# Oryza sativa Os06g0662000 – V-type proton ATPase catalytic subunit A

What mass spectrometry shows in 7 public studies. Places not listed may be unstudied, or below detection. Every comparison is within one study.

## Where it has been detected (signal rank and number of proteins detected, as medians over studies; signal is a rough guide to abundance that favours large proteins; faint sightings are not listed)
- seedling	no. 110 of 4200 (1 study)
- leaf	no. 170 of 7700 (4 studies, 57 to 1600)
- seed	no. 570 of 6000 (1 study)
- cultured cells	no. 500 of 1900 (1 study)

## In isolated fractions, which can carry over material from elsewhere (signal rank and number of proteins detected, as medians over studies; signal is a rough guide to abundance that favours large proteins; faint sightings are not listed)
- leaf, plasma membrane	no. 41 of 2000 (1 study)
- etiolated seedling, plasma membrane	no. 85 of 1500 (1 study)
- leaf sheath, plasma membrane	no. 170 of 1900 (1 study)

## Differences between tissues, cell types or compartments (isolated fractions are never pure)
- Oryza sativa; seed vs leaf: 4.6x lower (n=3)